Daphnia magna APZ42_022853 – Calumenin-B

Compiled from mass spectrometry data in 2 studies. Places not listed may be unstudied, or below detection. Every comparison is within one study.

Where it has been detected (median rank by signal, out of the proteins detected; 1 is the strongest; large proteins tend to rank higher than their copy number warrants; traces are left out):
- whole organism; no. 500 of 2300 (1 study)
- gut; no. 880 of 5000 (1 study)
- whole body; no. 1100 of 4400 (1 study)